Sus scrofa Potassium-transporting ATPase alpha chain 1 (ATP4A)

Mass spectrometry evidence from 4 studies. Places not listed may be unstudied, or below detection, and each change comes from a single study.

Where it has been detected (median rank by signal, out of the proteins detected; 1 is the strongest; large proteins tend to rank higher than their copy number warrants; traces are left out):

* duodenum [no. 76 of 3500 (1 study)]
* jejunum [no. 89 of 3500 (1 study)]
* proximal colon [no. 150 of 3500 (1 study)]
* stomach pylorus [no. 160 of 3000 (1 study)]
* ileum [no. 230 of 3300 (1 study)]
* stomach fundus [no. 200 of 2400 (1 study)]
* cecum [no. 440 of 3500 (1 study)]
* distal colon [no. 590 of 3200 (1 study)]
* skeletal muscle [no. 1200 of 3000 (1 study)]
* cerebral cortex [no. 1500 of 4600 (1 study)]

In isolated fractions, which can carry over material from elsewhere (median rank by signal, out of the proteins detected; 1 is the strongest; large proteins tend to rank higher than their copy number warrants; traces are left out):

* gastric parietal cells, stimulation-associated vesicles [no. 1 of 2400 (1 study)]
* gastric parietal cells, tubulovesicles [no. 1 of 2400 (1 study)]